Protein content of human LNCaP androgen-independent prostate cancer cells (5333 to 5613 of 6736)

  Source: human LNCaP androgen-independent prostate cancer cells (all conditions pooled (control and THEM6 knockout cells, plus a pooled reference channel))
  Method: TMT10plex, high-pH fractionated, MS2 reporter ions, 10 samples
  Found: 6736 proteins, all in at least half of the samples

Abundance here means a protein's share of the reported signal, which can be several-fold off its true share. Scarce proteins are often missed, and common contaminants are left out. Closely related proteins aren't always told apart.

  CKAP2 — 6.8 ppm
  ALAS1 — 6.8 ppm
  B4GAT1 — 6.8 ppm
  TMPPE — 6.8 ppm
  SETD2 — 6.8 ppm
  SH3BP5L — 6.8 ppm
  TMEM179B — 6.8 ppm
  GTSE1 — 6.8 ppm
  EP300 — 6.8 ppm
  BLOC1S5 — 6.7 ppm
  UXS1 — 6.7 ppm
  POLR3F — 6.7 ppm
  ESCO2 — 6.7 ppm
  TASOR — 6.7 ppm
  RNF181 — 6.7 ppm
  GPR89A/GPR89B — 6.7 ppm
  DNAJC6 — 6.7 ppm
  PHF1 — 6.7 ppm
  CLEC3B — 6.7 ppm
  TMEM160 — 6.7 ppm
  PHC2 — 6.7 ppm
  SIK2 — 6.7 ppm
  SMARCAL1 — 6.7 ppm
  METTL1 — 6.7 ppm
  BPGM — 6.7 ppm
  SUCO — 6.7 ppm
  RNF167 — 6.7 ppm
  APH1A — 6.7 ppm
  TMOD2 — 6.7 ppm
  CIAO2B — 6.6 ppm
  TUFT1 — 6.6 ppm
  TMEM256 — 6.6 ppm
  LMO4 — 6.6 ppm
  EVI5L — 6.6 ppm
  RABEPK — 6.6 ppm
  NGRN — 6.6 ppm
  GTPBP8 — 6.6 ppm
  N4BP2L2 — 6.6 ppm
  ENPP1 — 6.6 ppm
  CERS5 — 6.6 ppm
  NPRL3 — 6.6 ppm
  EPG5 — 6.6 ppm
  RNF149 — 6.5 ppm
  ARL2BP — 6.5 ppm
  SHCBP1 — 6.5 ppm
  EPN1 — 6.5 ppm
  TEFM — 6.5 ppm
  PIMREG — 6.5 ppm
  MCUR1 — 6.5 ppm
  ATAD5 — 6.5 ppm
  TAP2 — 6.5 ppm
  PIK3AP1 — 6.5 ppm
  TDP1 — 6.5 ppm
  USP11 — 6.5 ppm
  TUBB6 — 6.5 ppm
  EHD3 — 6.4 ppm
  ZNF574 — 6.4 ppm
  TGFBRAP1 — 6.4 ppm
  GDAP2 — 6.4 ppm
  STX10 — 6.4 ppm
  ZNF8 — 6.4 ppm
  ZNF771 — 6.4 ppm
  WDR41 — 6.4 ppm
  MTHFSD — 6.4 ppm
  TMEM135 — 6.4 ppm
  ANO10 — 6.4 ppm
  TERF1 — 6.4 ppm
  SYS1 — 6.4 ppm
  UQCC2 — 6.4 ppm
  EHBP1 — 6.4 ppm
  CLU — 6.3 ppm
  GTF2B — 6.3 ppm
  TMEM184A — 6.3 ppm
  ZBTB21 — 6.3 ppm
  RAB12 — 6.3 ppm
  FAT3 — 6.3 ppm
  SSH3 — 6.3 ppm
  MRPS33 — 6.3 ppm
  SFR1 — 6.3 ppm
  EFR3A — 6.3 ppm
  ETNK1 — 6.3 ppm
  SMYD5 — 6.3 ppm
  TYK2 — 6.3 ppm
  TFE3/TFEC/MITF — 6.2 ppm
  SIAH1 — 6.2 ppm
  LNX2 — 6.2 ppm
  PSD4 — 6.2 ppm
  PUS7L — 6.2 ppm
  H2AC6 — 6.2 ppm
  DCAF16 — 6.2 ppm
  RRP36 — 6.2 ppm
  CEP128 — 6.2 ppm
  PIP4K2A — 6.2 ppm
  MAP4K5 — 6.2 ppm
  STK4 — 6.2 ppm
  FITM2 — 6.2 ppm
  ROR2 — 6.2 ppm
  YBEY — 6.2 ppm
  C2CD2 — 6.2 ppm
  KDELR1 — 6.2 ppm
  FAM193B — 6.2 ppm
  EBAG9 — 6.1 ppm
  FPGS — 6.1 ppm
  SUSD2 — 6.1 ppm
  POLR3H — 6.1 ppm
  TRAPPC8 — 6.1 ppm
  NCKIPSD — 6.1 ppm
  CHKB — 6.1 ppm
  NDUFAF5 — 6.1 ppm
  SLC25A21 — 6.1 ppm
  FAM169A — 6.1 ppm
  UNK — 6.1 ppm
  DPAGT1 — 6.1 ppm
  TRAPPC9 — 6.1 ppm
  SLC19A1 — 6.1 ppm
  TPRN — 6.1 ppm
  CASTOR1 — 6.1 ppm
  PTCD2 — 6.1 ppm
  PDP1 — 6.1 ppm
  TBC1D22A — 6.1 ppm
  PRNP — 6.1 ppm
  TAF12 — 6.1 ppm
  BID — 6.1 ppm
  SLC43A2 — 6.1 ppm
  CD99 — 6.1 ppm
  PLA2G2A — 6.1 ppm
  CHPF2 — 6.1 ppm
  P4HTM — 6.1 ppm
  DCP2 — 6 ppm
  DNAJC14 — 6 ppm
  SMARCD1 — 6 ppm
  SYNJ2BP — 6 ppm
  CHKA — 6 ppm
  ZSCAN18 — 6 ppm
  MND1 — 6 ppm
  ADAT1 — 6 ppm
  MAP4K3 — 6 ppm
  RWDD4 — 6 ppm
  CRTC2 — 6 ppm
  CBX6 — 6 ppm
  SPPL2B — 6 ppm
  CUTA — 6 ppm
  TPD52L1 — 6 ppm
  FBXL18 — 6 ppm
  GSDME — 5.9 ppm
  SNX30 — 5.9 ppm
  YIF1B — 5.9 ppm
  CCDC14 — 5.9 ppm
  ACOT8 — 5.9 ppm
  KCTD3 — 5.9 ppm
  CIZ1 — 5.9 ppm
  LSAMP — 5.9 ppm
  SLCO4A1 — 5.9 ppm
  CDK14 — 5.9 ppm
  LAMP2 — 5.9 ppm
  SUPT4H1 — 5.9 ppm
  NEK4 — 5.9 ppm
  SGMS1 — 5.8 ppm
  KIF13B — 5.8 ppm
  STXBP6 — 5.8 ppm
  SIDT2 — 5.8 ppm
  FARS2 — 5.8 ppm
  RARS2 — 5.8 ppm
  SLC30A1 — 5.8 ppm
  ISOC2 — 5.8 ppm
  TUBGCP6 — 5.8 ppm
  PIGU — 5.8 ppm
  DSTYK — 5.8 ppm
  VWA1 — 5.8 ppm
  MIER1 — 5.8 ppm
  ESPN — 5.7 ppm
  HJURP — 5.7 ppm
  BBS2 — 5.7 ppm
  RNGTT — 5.7 ppm
  ANKRD28 — 5.7 ppm
  POLR3E — 5.7 ppm
  ARL14EP — 5.7 ppm
  BLOC1S2 — 5.7 ppm
  MRPL33 — 5.7 ppm
  PEX1 — 5.7 ppm
  SLC25A51 — 5.7 ppm
  HSD17B7 — 5.7 ppm
  PPP4C — 5.7 ppm
  EPHA2 — 5.7 ppm
  CAMK2B — 5.7 ppm
  LIMK1 — 5.7 ppm
  RHOF — 5.7 ppm
  SLC25A17 — 5.7 ppm
  TLR3 — 5.6 ppm
  NT5DC3 — 5.6 ppm
  RPP14 — 5.6 ppm
  SNIP1 — 5.6 ppm
  SLC35B1 — 5.6 ppm
  CCT6B — 5.6 ppm
  ATG101 — 5.6 ppm
  TIMM29 — 5.6 ppm
  ERCC6 — 5.6 ppm
  PPP1R16A — 5.6 ppm
  HOMER3 — 5.6 ppm
  CEP85 — 5.6 ppm
  SELENOM — 5.6 ppm
  HERPUD1 — 5.6 ppm
  PCIF1 — 5.6 ppm
  TFPI — 5.5 ppm
  FMO4 — 5.5 ppm
  MIB2 — 5.5 ppm
  WASHC2C — 5.5 ppm
  RILPL1 — 5.5 ppm
  PRKCZ — 5.5 ppm
  GRTP1 — 5.5 ppm
  HTRA1 — 5.5 ppm
  CCDC90B — 5.5 ppm
  DGLUCY — 5.5 ppm
  PRDM15 — 5.5 ppm
  TMEM131L — 5.5 ppm
  BET1 — 5.4 ppm
  NPDC1 — 5.4 ppm
  RFXANK — 5.4 ppm
  CEP290 — 5.4 ppm
  BCORL1 — 5.4 ppm
  INIP — 5.4 ppm
  PER3 — 5.4 ppm
  WWC1 — 5.4 ppm
  DPH7 — 5.4 ppm
  USP46 — 5.4 ppm
  TMEM9B — 5.4 ppm
  VAMP4 — 5.4 ppm
  COMMD6 — 5.4 ppm
  ZNF141 — 5.4 ppm
  NXPH4 — 5.4 ppm
  SULT1A1/SULT1A2/SULT1A4/… — 5.4 ppm
  ZBTB33 — 5.4 ppm
  STK38 — 5.4 ppm
  CDC123 — 5.4 ppm
  SAP130 — 5.4 ppm
  ZNF830 — 5.4 ppm
  CYHR1 — 5.4 ppm
  FBXL17 — 5.4 ppm
  INTS14 — 5.3 ppm
  RAD9A — 5.3 ppm
  TAPBP — 5.3 ppm
  ATG5 — 5.3 ppm
  C19orf25 — 5.3 ppm
  SLC5A6 — 5.3 ppm
  TTC8 — 5.3 ppm
  CAPG — 5.3 ppm
  TTC38 — 5.3 ppm
  KCTD10 — 5.3 ppm
  PAXBP1 — 5.3 ppm
  PIK3CA — 5.3 ppm
  BLM — 5.3 ppm
  MYC — 5.2 ppm
  NISCH — 5.2 ppm
  QPCTL — 5.2 ppm
  CCL20 — 5.2 ppm
  KLC3 — 5.2 ppm
  CIAO2A — 5.2 ppm
  LRCH4 — 5.2 ppm
  EXPH5 — 5.2 ppm
  MRPL27 — 5.2 ppm
  EXT2 — 5.2 ppm
  SETD5 — 5.2 ppm
  GTF2A1 — 5.2 ppm
  MYBL2 — 5.2 ppm
  NRGN/GAP43 — 5.2 ppm
  MAST4 — 5.2 ppm
  IRAK1 — 5.2 ppm
  PLEKHA7 — 5.2 ppm
  RC3H2 — 5.2 ppm
  FAM89B — 5.2 ppm
  SYTL2 — 5.1 ppm
  KAT2A — 5.1 ppm
  MAPK12 — 5.1 ppm
  ZNF146 — 5.1 ppm
  YIPF1 — 5.1 ppm
  MELK — 5.1 ppm
  TRAPPC2L — 5.1 ppm
  FAM120B — 5.1 ppm
  CYP4V2 — 5.1 ppm
  TRMT1L — 5.1 ppm
  SPART — 5.1 ppm